== Glycine max Protein disulfide-isomerase (LOC100788687) ==

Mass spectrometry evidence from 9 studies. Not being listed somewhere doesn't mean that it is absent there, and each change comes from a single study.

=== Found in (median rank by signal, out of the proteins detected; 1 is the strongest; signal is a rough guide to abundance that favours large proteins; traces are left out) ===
radicle  rank 34 of 3100 (1 study)
alternative protein food  rank 150 of 4300 (1 study)
seed  rank 130 of 1800 (2 studies, 37 to 230)
soy milk  rank 67 of 160 (1 study)
root  rank 560 of 5500 (1 study)
leaf  rank 1000 of 4500 (2 studies, 940 to 1100)
leaf (Glycine max with Tetranychus urticae)  rank 560 of 840 (1 study)

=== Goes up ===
Tetranychus urticae infestation (21 days) vs not infested [leaves of soybean plants (Glycine max)]: 2.4× (n=3)